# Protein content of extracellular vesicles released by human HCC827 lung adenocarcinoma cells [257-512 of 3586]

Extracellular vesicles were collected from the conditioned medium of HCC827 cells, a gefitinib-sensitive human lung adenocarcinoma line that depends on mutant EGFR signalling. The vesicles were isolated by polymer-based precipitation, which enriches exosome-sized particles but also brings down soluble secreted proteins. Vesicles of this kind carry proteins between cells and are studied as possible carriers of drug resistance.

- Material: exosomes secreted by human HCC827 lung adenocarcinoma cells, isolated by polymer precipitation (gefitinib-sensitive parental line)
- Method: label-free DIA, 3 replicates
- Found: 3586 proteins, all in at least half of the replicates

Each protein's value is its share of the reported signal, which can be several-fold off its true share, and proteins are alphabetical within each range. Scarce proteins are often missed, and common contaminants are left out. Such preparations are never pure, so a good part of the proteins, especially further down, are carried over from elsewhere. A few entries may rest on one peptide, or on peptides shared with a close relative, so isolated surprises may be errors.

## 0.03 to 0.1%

| Gene | Protein name |
| --- | --- |
| AARS1 | Alanine--tRNA ligase, cytoplasmic |
| ABHD14B | Putative protein-lysine deacylase ABHD14B |
| ACO2 | Aconitate hydratase, mitochondrial |
| ACSL4 | Long-chain-fatty-acid--CoA ligase 4 |
| ACTA1 | Actin, alpha skeletal muscle |
| ACTR1A | Alpha-centractin |
| ADI1 | Acireductone dioxygenase |
| ADSL | Adenylosuccinate lyase |
| AGL | Glycogen debranching enzyme |
| AGO1 | Protein argonaute-1 |
| AHCYL2 | Adenosylhomocysteinase 3 |
| AIFM1 | Apoptosis-inducing factor 1, mitochondrial |
| AIMP1 | Aminoacyl tRNA synthase complex-interacting multifunctional protein 1 |
| AKR1B1 | Aldo-keto reductase family 1 member B1 |
| ALAD | Delta-aminolevulinic acid dehydratase |
| ALDH1A3 | Retinaldehyde dehydrogenase 3 |
| AP1B1 | AP-1 complex subunit beta-1 |
| AP1M2 | AP-1 complex subunit mu-2 |
| AP3D1 | AP-3 complex subunit delta-1 |
| APRT | Adenine phosphoribosyltransferase |
| ARCN1 | Coatomer subunit delta |
| ARHGAP17 | Rho GTPase-activating protein 17 |
| ARMT1 | Damage-control phosphatase ARMT1 |
| ARPC3 | Actin-related protein 2/3 complex subunit 3 |
| ASAH1 | Acid ceramidase |
| ATG5 | Autophagy protein 5 |
| ATP6V1B2 | V-type proton ATPase subunit B, brain isoform |
| ATXN10 | Ataxin-10 |
| B3GNT6 | Acetylgalactosaminyl-O-glycosyl-glycoprotein beta-1,3-N-acetylglucosaminyltransferase |
| C3 | Complement C3 |
| C4A | Complement C4-A |
| CAD | Multifunctional protein CAD |
| CALU | Calumenin |
| CAND1 | Cullin-associated NEDD8-dissociated protein 1 |
| CAPN2 | Calpain-2 catalytic subunit |
| CAPRIN1 | Caprin-1 |
| CARS1 | Cysteine--tRNA ligase, cytoplasmic |
| CCT8 | T-complex protein 1 subunit theta |
| CD44 | CD44 antigen |
| CLIC1 | Chloride intracellular channel protein 1 |
| CLSTN3 | Calsyntenin-3 |
| COL12A1 | Collagen alpha-1(XII) chain |
| COPB1 | Coatomer subunit beta |
| COPB2 | Coatomer subunit beta' |
| COPE | Coatomer subunit epsilon |
| COPG1 | Coatomer subunit gamma-1 |
| COPS2 | COP9 signalosome complex subunit 2 |
| COPS5 | COP9 signalosome complex subunit 5 |
| COPS8 | COP9 signalosome complex subunit 8 |
| CORO1B | Coronin-1B |
| CP | Ceruloplasmin |
| CPSF2 | Cleavage and polyadenylation specificity factor subunit 2 |
| CSTF1 | Cleavage stimulation factor subunit 1 |
| CTNNA1 | Catenin alpha-1 |
| CTNNBL1 | Beta-catenin-like protein 1 |
| CTSD | Cathepsin D |
| CUL2 | Cullin-2 |
| CUL3 | Cullin-3 |
| CUL4B | Cullin-4B |
| CUX1 | Homeobox protein cut-like 1 |
| DARS1 | Aspartate--tRNA ligase, cytoplasmic |
| DAZAP1 | DAZ-associated protein 1 |
| DCPS | m7GpppX diphosphatase |
| DDB1 | DNA damage-binding protein 1 |
| DDX1 | ATP-dependent RNA helicase DDX1 |
| DDX39B | Spliceosome RNA helicase DDX39B |
| DDX3X | ATP-dependent RNA helicase DDX3X |
| DERA | Deoxyribose-phosphate aldolase |
| DIAPH1 | Protein diaphanous homolog 1 |
| DIPK2A | Divergent protein kinase domain 2A |
| DKK3 | Dickkopf-related protein 3 |
| DNAJB11 | DnaJ homolog subfamily B member 11 |
| DNM2 | Dynamin-2 |
| DST | Dystonin |
| EGFR | Epidermal growth factor receptor |
| EHD1 | EH domain-containing protein 1 |
| EIF3A | Eukaryotic translation initiation factor 3 subunit A |
| EIF3H | Eukaryotic translation initiation factor 3 subunit H |
| EIF3I | Eukaryotic translation initiation factor 3 subunit I |
| EIF3K | Eukaryotic translation initiation factor 3 subunit K |
| EIF3M | Eukaryotic translation initiation factor 3 subunit M |
| EIF5A | Eukaryotic translation initiation factor 5A-1 |
| ELP1 | Elongator complex protein 1 |
| EPS8 | Epidermal growth factor receptor kinase substrate 8 |
| FARSB | Phenylalanine--tRNA ligase beta subunit |
| FAT1 | Protocadherin Fat 1 |
| FEN1 | Flap endonuclease 1 |
| FLII | Protein flightless-1 homolog |
| FLNB | Filamin-B |
| FLNC | Filamin-C |
| FNBP1L | Formin-binding protein 1-like |
| G6PD | Glucose-6-phosphate 1-dehydrogenase |
| GAA | Lysosomal alpha-glucosidase |
| GALNT10 | Polypeptide N-acetylgalactosaminyltransferase 10 |
| GAMT | Guanidinoacetate N-methyltransferase |
| GATD1 | Glutamine amidotransferase-like class 1 domain-containing protein 1 |
| GBA1 | Lysosomal acid glucosylceramidase |
| GBE1 | 1,4-alpha-glucan-branching enzyme |
| GCLC | Glutamate--cysteine ligase catalytic subunit |
| GCN1 | Stalled ribosome sensor GCN1 |
| GLA | Alpha-galactosidase A |
| GMPPA | Mannose-1-phosphate guanylyltransferase regulatory subunit alpha |
| GNG12 | Guanine nucleotide-binding protein G(I)/G(S)/G(O) subunit gamma-12 |
| GNPDA1 | Glucosamine-6-phosphate deaminase 1 |
| GNS | N-acetylglucosamine-6-sulfatase |
| HDAC2 | Histone deacetylase 2 |
| HINT1 | Adenosine 5'-monophosphoramidase HINT1 |
| HLA-B | HLA class I histocompatibility antigen, B alpha chain |
| HMBS | Porphobilinogen deaminase |
| HNRNPH1 | Heterogeneous nuclear ribonucleoprotein H |
| HNRNPL | Heterogeneous nuclear ribonucleoprotein L |
| HNRNPU | Heterogeneous nuclear ribonucleoprotein U |
| HSPA13 | Heat shock 70 kDa protein 13 |
| HSPH1 | Heat shock protein 105 kDa |
| HTT | Huntingtin |
| IARS1 | Isoleucine--tRNA ligase, cytoplasmic |
| ILF2 | Interleukin enhancer-binding factor 2 |
| ISYNA1 | Inositol-3-phosphate synthase 1 |
| ITGA2 | Integrin alpha-2 |
| ITGA5 | Integrin alpha-5 |
| ITGAV | Integrin alpha-V |
| LAMA3 | Laminin subunit alpha-3 |
| LDLR | Low-density lipoprotein receptor |
| LGMN | Legumain |
| LIPA | Lysosomal acid lipase/cholesteryl ester hydrolase |
| LRBA | Lipopolysaccharide-responsive and beige-like anchor protein |
| MAN2A1 | Alpha-mannosidase 2 |
| MCM6 | DNA replication licensing factor MCM6 |
| MOCOS | Molybdenum cofactor sulfurase |
| MSN | Moesin |
| MTA2 | Metastasis-associated protein MTA2 |
| MTHFD1 | C-1-tetrahydrofolate synthase, cytoplasmic |
| MTREX | Exosome RNA helicase MTR4 |
| MUC5B | Mucin-5B |
| MVP | Major vault protein |
| MYO1C | Unconventional myosin-Ic |
| NAA15 | N-alpha-acetyltransferase 15, NatA auxiliary subunit |
| NANS | N-acetylneuraminate-9-phosphate synthase |
| NARS1 | Asparagine--tRNA ligase, cytoplasmic |
| NCL | Nucleolin |
| NIBAN2 | Protein Niban 2 |
| NLE1 | Notchless protein homolog 1 |
| NPEPPS | Puromycin-sensitive aminopeptidase |
| NRP2 | Neuropilin-2 |
| NSMAF | Protein FAN |
| OAF | Out at first protein homolog |
| OLA1 | Obg-like ATPase 1 |
| OSBP | Oxysterol-binding protein 1 |
| P4HB | Protein disulfide-isomerase |
| PAPSS1 | Bifunctional 3'-phosphoadenosine 5'-phosphosulfate synthase 1 |
| PARP1 | Poly [ADP-ribose] polymerase 1 |
| PCK2 | Phosphoenolpyruvate carboxykinase [GTP], mitochondrial |
| PCNA | Proliferating cell nuclear antigen |
| PDGFD | Platelet-derived growth factor D |
| PDIA3 | Protein disulfide-isomerase A3 |
| PFKFB2 | 6-phosphofructo-2-kinase/fructose-2,6-bisphosphatase 2 |
| PGD | 6-phosphogluconate dehydrogenase, decarboxylating |
| PGM1 | Phosphoglucomutase-1 |
| PKN2 | Serine/threonine-protein kinase N2 |
| PLOD3 | Multifunctional procollagen lysine hydroxylase and glycosyltransferase LH3 |
| PNP | Purine nucleoside phosphorylase |
| PPME1 | Protein phosphatase methylesterase 1 |
| PRDX1 | Peroxiredoxin-1 |
| PRDX4 | Peroxiredoxin-4 |
| PRKCI | Protein kinase C iota type |
| PRKDC | DNA-dependent protein kinase catalytic subunit |
| PRMT5 | Protein arginine N-methyltransferase 5 |
| PRPF8 | Pre-mRNA-processing-splicing factor 8 |
| PRSS23 | Serine protease 23 |
| PSMA5 | Proteasome subunit alpha type-5 |
| PSMB3 | Proteasome subunit beta type-3 |
| PSMB4 | Proteasome subunit beta type-4 |
| PSMC3 | 26S proteasome regulatory subunit 6A |
| PSMC4 | 26S proteasome regulatory subunit 6B |
| PSMC6 | 26S proteasome regulatory subunit 10B |
| PSMD1 | 26S proteasome non-ATPase regulatory subunit 1 |
| PSMD2 | 26S proteasome non-ATPase regulatory subunit 2 |
| PSMD5 | 26S proteasome non-ATPase regulatory subunit 5 |
| PSMD7 | 26S proteasome non-ATPase regulatory subunit 7 |
| PSME3 | Proteasome activator complex subunit 3 |
| PTPRF | Receptor-type tyrosine-protein phosphatase F |
| RAB14 | Ras-related protein Rab-14 |
| RCC1 | Regulator of chromosome condensation |
| RPE | Ribulose-phosphate 3-epimerase |
| RPL4 | Large ribosomal subunit protein uL4 |
| RPLP0 | Large ribosomal subunit protein uL10 |
| RPLP2 | Large ribosomal subunit protein P2 |
| RPRD1B | Regulation of nuclear pre-mRNA domain-containing protein 1B |
| RPS2 | Small ribosomal subunit protein uS5 |
| RPS28 | Small ribosomal subunit protein eS28 |
| RPS3A | Small ribosomal subunit protein eS1 |
| RTCB | RNA-splicing ligase RtcB homolog |
| RUVBL1 | RuvB-like 1 |
| RUVBL2 | RuvB-like 2 |
| SAMD9 | Sterile alpha motif domain-containing protein 9 |
| SAMD9L | Sterile alpha motif domain-containing protein 9-like |
| SDCBP | Syntenin-1 |
| SDF4 | 45 kDa calcium-binding protein |
| SEC23A | Protein transport protein Sec23A |
| SEC24C | Protein transport protein Sec24C |
| SEC31A | Protein transport protein Sec31A |
| SEPTIN11 | Septin-11 |
| SF3B6 | Splicing factor 3B subunit 6 |
| SFN | 14-3-3 protein sigma |
| SFPQ | Splicing factor, proline- and glutamine-rich |
| SMC2 | Structural maintenance of chromosomes protein 2 |
| SMS | Spermine synthase |
| SND1 | Staphylococcal nuclease domain-containing protein 1 |
| SNRNP200 | U5 small nuclear ribonucleoprotein 200 kDa helicase |
| SNX18 | Sorting nexin-18 |
| SNX5 | Sorting nexin-5 |
| SNX9 | Sorting nexin-9 |
| SRP68 | Signal recognition particle subunit SRP68 |
| SRSF3 | Serine/arginine-rich splicing factor 3 |
| SSRP1 | FACT complex subunit SSRP1 |
| STK10 | Serine/threonine-protein kinase 10 |
| STRAP | Serine-threonine kinase receptor-associated protein |
| STXBP2 | Syntaxin-binding protein 2 |
| SUPT6H | Transcription elongation factor SPT6 |
| SYNE2 | Nesprin-2 |
| TACSTD2 | Tumor-associated calcium signal transducer 2 |
| TBL1XR1 | F-box-like/WD repeat-containing protein TBL1XR1 |
| THOC2 | THO complex subunit 2 |
| THOC3 | THO complex subunit 3 |
| TIMP1 | Metalloproteinase inhibitor 1 |
| TINAGL1 | Tubulointerstitial nephritis antigen-like |
| TLN1 | Talin-1 |
| TMX3 | Protein disulfide-isomerase TMX3 |
| TNPO1 | Transportin-1 |
| TPP2 | Tripeptidyl-peptidase 2 |
| TSPAN1 | Tetraspanin-1 |
| TSPAN4 | Tetraspanin-4 |
| TTLL12 | Tubulin--tyrosine ligase-like protein 12 |
| UBR4 | E3 ubiquitin-protein ligase UBR4 |
| USO1 | General vesicular transport factor p115 |
| USP5 | Ubiquitin carboxyl-terminal hydrolase 5 |
| USP7 | Ubiquitin carboxyl-terminal hydrolase 7 |
| VCL | Vinculin |
| VIM | Vimentin |
| VPS13C | Intermembrane lipid transfer protein VPS13C |
| WDR4 | tRNA (guanine-N(7)-)-methyltransferase non-catalytic subunit WDR4 |
| WDR77 | Methylosome protein WDR77 |
| XPO7 | Exportin-7 |
| YWHAG | 14-3-3 protein gamma |
| ZNF511 | Zinc finger protein 511 |
| ZZEF1 | Zinc finger ZZ-type and EF-hand domain-containing protein 1 |

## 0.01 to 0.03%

| Gene | Protein name |
| --- | --- |
| HAT1 | Histone acetyltransferase type B catalytic subunit |
| ICAM1 | Intercellular adhesion molecule 1 |
| ILF3 | Interleukin enhancer-binding factor 3 |
| INTS5 | Integrator complex subunit 5 |
| RAB3GAP2 | Rab3 GTPase-activating protein non-catalytic subunit |
| RCC2 | Protein RCC2 |
| RHOC | Rho-related GTP-binding protein RhoC |
| ROCK1 | Rho-associated protein kinase 1 |
| SYMPK | Symplekin |
| VPS16 | Vacuolar protein sorting-associated protein 16 homolog |